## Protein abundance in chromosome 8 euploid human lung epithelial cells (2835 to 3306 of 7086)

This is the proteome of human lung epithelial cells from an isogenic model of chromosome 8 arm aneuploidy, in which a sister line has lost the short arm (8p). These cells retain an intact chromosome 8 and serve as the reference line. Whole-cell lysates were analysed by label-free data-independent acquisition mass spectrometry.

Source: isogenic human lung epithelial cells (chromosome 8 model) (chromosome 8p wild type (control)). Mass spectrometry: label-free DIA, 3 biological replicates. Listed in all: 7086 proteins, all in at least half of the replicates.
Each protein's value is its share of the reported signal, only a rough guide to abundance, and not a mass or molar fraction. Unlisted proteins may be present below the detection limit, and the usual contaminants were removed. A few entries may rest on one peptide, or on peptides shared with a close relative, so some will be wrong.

| gene | amount (ppm) |
| --- | --- |
| NLE1 | 55 |
| RNF181 | 55 |
| UFC1 | 54 |
| CLPB | 54 |
| MRPL55 | 54 |
| WWP1 | 54 |
| WDHD1 | 54 |
| MGST2 | 54 |
| THG1L | 54 |
| SPATS2 | 54 |
| HEATR3 | 54 |
| RPP30 | 54 |
| TRAPPC5 | 54 |
| CHAMP1 | 54 |
| ASMTL | 54 |
| TBK1 | 54 |
| SMDT1 | 54 |
| NLN | 54 |
| SRSF4 | 54 |
| CRIP2 | 54 |
| PLBD2 | 54 |
| IRGQ | 54 |
| DBT | 54 |
| ANLN | 54 |
| PLS1 | 54 |
| RBM42 | 54 |
| PPFIA1 | 54 |
| EXOSC5 | 54 |
| LSR | 54 |
| NR2C2AP | 54 |
| WDR41 | 54 |
| FGFBP1 | 54 |
| MT-ND3 | 54 |
| SUPV3L1 | 54 |
| TMTC3 | 54 |
| CAT | 54 |
| MTOR | 54 |
| SEC24B | 54 |
| L2HGDH | 54 |
| MRPL28 | 54 |
| SMARCE1 | 54 |
| LLPH | 53 |
| EIF1AD | 53 |
| BID | 53 |
| CCNK | 53 |
| PRIM2 | 53 |
| UTP18 | 53 |
| JMJD6 | 53 |
| GEMIN7 | 53 |
| CDK6 | 53 |
| ARFGEF1 | 53 |
| DHX38 | 53 |
| PIR | 53 |
| CES2 | 53 |
| PPP6R2 | 53 |
| NME3 | 53 |
| DNAJB6 | 53 |
| PBK | 53 |
| SMARCD2 | 53 |
| LAMTOR5 | 53 |
| DCTN4 | 53 |
| GPC1 | 53 |
| SAAL1 | 53 |
| PKN2 | 53 |
| PODXL | 53 |
| PMM1 | 53 |
| GRK2 | 53 |
| NOC4L | 53 |
| ASCC3 | 53 |
| FLOT2 | 53 |
| ORC3 | 53 |
| UBE2G1 | 53 |
| EPB41L1 | 53 |
| TMEM205 | 53 |
| PTPN2 | 53 |
| UBE2H | 53 |
| XAB2 | 52 |
| DST | 52 |
| DENND10 | 52 |
| SPOUT1 | 52 |
| ADAM10 | 52 |
| GTF2A2 | 52 |
| TMEM11 | 52 |
| BET1 | 52 |
| PDCL3 | 52 |
| PLRG1 | 52 |
| PHKB | 52 |
| DNAJC19 | 52 |
| MCCC2 | 52 |
| TRAPPC4 | 52 |
| TPD52L1 | 52 |
| NOL3 | 52 |
| CCDC9B | 52 |
| COMMD4 | 52 |
| POLD3 | 52 |
| GTF2A1 | 52 |
| PAF1 | 52 |
| MRPL44 | 52 |
| PPP1R10 | 52 |
| FXYD3 | 52 |
| COL7A1 | 52 |
| TELO2 | 52 |
| CDK7 | 52 |
| SUMF2 | 52 |
| CD99 | 52 |
| CDC42EP4 | 52 |
| DPP9 | 52 |
| CENPV | 52 |
| ASCC2 | 52 |
| NUCKS1 | 52 |
| KEAP1 | 52 |
| MRPS31 | 51 |
| MARK3 | 51 |
| THBD | 51 |
| PPP1R8 | 51 |
| SH3BGRL | 51 |
| NRBP1 | 51 |
| KDM1A | 51 |
| NINJ2 | 51 |
| PARN | 51 |
| PTPN12 | 51 |
| TRIM21 | 51 |
| TMEM123 | 51 |
| RBM6 | 51 |
| TMED4 | 51 |
| NDUFS4 | 51 |
| EEFSEC | 51 |
| NFATC2IP | 51 |
| ILVBL | 51 |
| PSMG3 | 51 |
| FAM3C | 51 |
| SORBS3 | 51 |
| RRP7A | 51 |
| SCCPDH | 51 |
| FHL3 | 50 |
| FTL | 50 |
| SENP3 | 50 |
| TOM1 | 50 |
| CMSS1 | 50 |
| HSF1 | 50 |
| PPP2R5E | 50 |
| GPKOW | 50 |
| CHID1 | 50 |
| SKIC3 | 50 |
| TINF2 | 50 |
| NOP10 | 50 |
| NCDN | 50 |
| SEL1L | 50 |
| KDM3B | 50 |
| USP15 | 50 |
| SCAF4 | 50 |
| NARS2 | 50 |
| RABEPK | 50 |
| NUP62 | 50 |
| EFNB1 | 50 |
| CLIP1 | 50 |
| REXO2 | 50 |
| MARK2 | 50 |
| GCA | 50 |
| CREB1 | 50 |
| SDAD1 | 50 |
| PWP1 | 50 |
| ZC3H11A | 50 |
| KIFBP | 50 |
| GIPC1 | 50 |
| UTP6 | 50 |
| UBL7 | 50 |
| MRPS25 | 50 |
| CDC40 | 50 |
| SRPRA | 50 |
| SCAF8 | 50 |
| MTCH1 | 49 |
| POLR2D | 49 |
| KDSR | 49 |
| MFAP1 | 49 |
| RBBP5 | 49 |
| PRKCI | 49 |
| CCDC9 | 49 |
| KLHL11 | 49 |
| ADAM9 | 49 |
| GTPBP1 | 49 |
| SPAG9 | 49 |
| TMEM214 | 49 |
| FAM114A2 | 49 |
| VKORC1L1 | 49 |
| SLC1A4 | 49 |
| RBMS2 | 49 |
| APP | 49 |
| NUDT4 | 49 |
| CFDP1 | 49 |
| MT-ND6 | 49 |
| LARP4B | 49 |
| PAM16 | 49 |
| NUCB2 | 49 |
| FGF2 | 49 |
| DMAC1 | 49 |
| FAM210B | 49 |
| DCAF7 | 49 |
| VAMP2 | 49 |
| IRAK4 | 49 |
| CORO2A | 49 |
| CLPP | 49 |
| YTHDC1 | 49 |
| MOCS2 | 49 |
| ABRAXAS2 | 49 |
| DHPS | 49 |
| TBL1XR1 | 49 |
| SEC11C | 49 |
| STRBP | 49 |
| NFU1 | 48 |
| SRFBP1 | 48 |
| KLC4 | 48 |
| CKS2 | 48 |
| GOLGA3 | 48 |
| EVPL | 48 |
| MRPL48 | 48 |
| SEPHS1 | 48 |
| DCBLD2 | 48 |
| ARMC1 | 48 |
| GEMIN4 | 48 |
| RIPK1 | 48 |
| EHHADH | 48 |
| CUL2 | 48 |
| CRYZL1 | 48 |
| METTL1 | 48 |
| KDM2A | 48 |
| AAK1 | 48 |
| CDC20 | 48 |
| LGMN | 48 |
| PRPF38B | 48 |
| PUS7 | 48 |
| YY1 | 48 |
| ELMO3 | 48 |
| ATP6AP1 | 48 |
| LACTB2 | 48 |
| MFN2 | 48 |
| MAP2K3 | 48 |
| TBCC | 48 |
| NEK9 | 48 |
| AAGAB | 48 |
| VPS51 | 47 |
| TMEM30A | 47 |
| DUSP3 | 47 |
| RBM34 | 47 |
| RBM15B | 47 |
| PDE12 | 47 |
| C19orf53 | 47 |
| JUND | 47 |
| SELENOF | 47 |
| ARMT1 | 47 |
| DCAF13 | 47 |
| SDSL | 47 |
| YTHDC2 | 47 |
| ADI1 | 47 |
| TOR1AIP2 | 47 |
| C17orf75 | 47 |
| AATF | 47 |
| MTIF2 | 47 |
| OSTM1 | 47 |
| CFAP298 | 47 |
| TTI2 | 47 |
| RAD51 | 47 |
| IAH1 | 47 |
| LTV1 | 47 |
| CTSV | 47 |
| ZNF428 | 47 |
| TIAL1 | 47 |
| PPIL2 | 47 |
| THOC6 | 47 |
| GNL2 | 47 |
| SCAF1 | 47 |
| GSKIP | 47 |
| ERI3 | 47 |
| BABAM1 | 47 |
| RNF185 | 47 |
| MAN2A1 | 47 |
| HDGFL3 | 47 |
| CWC22 | 47 |
| UTP20 | 47 |
| SLC20A1 | 47 |
| CAV2 | 46 |
| RAB27A | 46 |
| CRELD2 | 46 |
| KLC3 | 46 |
| NVL | 46 |
| ACYP1 | 46 |
| PEX14 | 46 |
| PPM1F | 46 |
| GNA13 | 46 |
| AP1G2 | 46 |
| PARVA | 46 |
| CNPY3 | 46 |
| PRPF39 | 46 |
| WASH3P/WASH2P | 46 |
| THOC3 | 46 |
| FHOD1 | 46 |
| PTRH2 | 46 |
| BPNT2 | 46 |
| EMC8 | 46 |
| HSPA14 | 46 |
| GNAS | 46 |
| PTK7 | 46 |
| FASTKD3 | 46 |
| STAG2 | 46 |
| PM20D2 | 46 |
| MRPS21 | 46 |
| NOP9 | 46 |
| NBN | 46 |
| EIF2B3 | 46 |
| STAMBP | 46 |
| GNE | 46 |
| STK39 | 46 |
| NIPSNAP3A | 46 |
| SLTM | 46 |
| CWF19L1 | 46 |
| MTX2 | 46 |
| ZFP36L2 | 46 |
| RAB3IP | 46 |
| ITPA | 46 |
| IRS4 | 46 |
| TRAPPC2L | 46 |
| FAM136A | 46 |
| SUPT4H1 | 45 |
| OSBPL8 | 45 |
| RRAGC | 45 |
| BCR | 45 |
| RRAGA | 45 |
| PTRHD1 | 45 |
| STXBP1 | 45 |
| MAPK3 | 45 |
| NFYC | 45 |
| TAGLN3 | 45 |
| TACC1 | 45 |
| MAIP1 | 45 |
| UBE2D1 | 45 |
| GLYR1 | 45 |
| PAWR | 45 |
| IL1RAP | 45 |
| CLPTM1 | 45 |
| SYNE2 | 45 |
| BRAT1 | 45 |
| EPCAM | 45 |
| POLD2 | 45 |
| DNLZ | 45 |
| DHX29 | 45 |
| CHRAC1 | 45 |
| FBXO22 | 45 |
| NUDT19 | 45 |
| UNG | 45 |
| NSUN5 | 45 |
| SCYL2 | 45 |
| SPINT2 | 45 |
| TMA7 | 45 |
| RALA | 45 |
| GLB1 | 45 |
| AGPAT1 | 45 |
| MRPS14 | 45 |
| WRNIP1 | 45 |
| LCLAT1 | 45 |
| TBC1D9B | 45 |
| PLEK2 | 45 |
| USP4 | 45 |
| TAOK3 | 45 |
| POLR3F | 45 |
| ELOVL5 | 45 |
| WASF2 | 45 |
| APOOL | 45 |
| SPINT1 | 45 |
| CRNKL1 | 45 |
| PITPNA | 45 |
| ZNF768 | 45 |
| DVL2 | 45 |
| UBE2L6 | 44 |
| NOP53 | 44 |
| SCAMP1 | 44 |
| REPS1 | 44 |
| PHLDB2 | 44 |
| NCKIPSD | 44 |
| POLR1A | 44 |
| ABCC1 | 44 |
| MRPL35 | 44 |
| RETSAT | 44 |
| EMC3 | 44 |
| MYO6 | 44 |
| NMI | 44 |
| NIBAN1 | 44 |
| EXOC5 | 44 |
| PRKAB1 | 44 |
| WDR46 | 44 |
| ATF1 | 44 |
| CCDC25 | 44 |
| SMIM20 | 44 |
| MAP2K6 | 44 |
| HTRA1 | 44 |
| LAGE3 | 44 |
| VAMP3 | 44 |
| FUCA2 | 44 |
| IFRD2 | 44 |
| HDHD2 | 44 |
| UFL1 | 44 |
| TBRG4 | 44 |
| NRM | 44 |
| SDCBP | 44 |
| VPS16 | 44 |
| NEMF | 44 |
| TBC1D4 | 44 |
| SMARCA4 | 44 |
| FMNL2 | 44 |
| TRMT5 | 44 |
| LAMTOR4 | 44 |
| KIF2C | 44 |
| KCTD5 | 44 |
| ACTR10 | 44 |
| METTL16 | 44 |
| ASCC1 | 44 |
| RBM27 | 44 |
| GLTP | 44 |
| RING1 | 44 |
| TOR1A | 44 |
| CMC1 | 43 |
| VAC14 | 43 |
| CPT2 | 43 |
| GTF2B | 43 |
| SFRP1 | 43 |
| MAP2K4 | 43 |
| DCTN5 | 43 |
| AKAP8 | 43 |
| WDR6 | 43 |
| HECTD1 | 43 |
| NOP14 | 43 |
| BUD23 | 43 |
| COQ9 | 43 |
| BCAR3 | 43 |
| TOPORS | 43 |
| PARP9 | 43 |
| PREB | 43 |
| HSPA13 | 43 |
| HIP1R | 43 |
| NELFCD | 43 |
| CERT1 | 43 |
| AIDA | 43 |
| AGTRAP | 43 |
| SHC1 | 43 |
| GBE1 | 43 |
| RNASEH2B | 43 |
| LSG1 | 43 |
| CSRP2 | 43 |
| AP5B1 | 43 |
| WASHC5 | 43 |
| FPGS | 43 |
| RPF1 | 43 |
| GIT1 | 43 |
| PRP4K | 43 |
| PXMP2 | 43 |
| CBX1 | 43 |
| ARL6IP4 | 43 |
| TRAF2 | 43 |
| FITM2 | 43 |
| PDPR | 42 |
| HIBCH | 42 |
| MTHFS | 42 |
| ANKRD17 | 42 |
| DPF2 | 42 |
| ABI1 | 42 |
| ACADSB | 42 |
| BRD4 | 42 |
| EFL1 | 42 |
| PITHD1 | 42 |
| PGGT1B | 42 |
| LEMD3 | 42 |
| CPSF4 | 42 |
| MAX | 42 |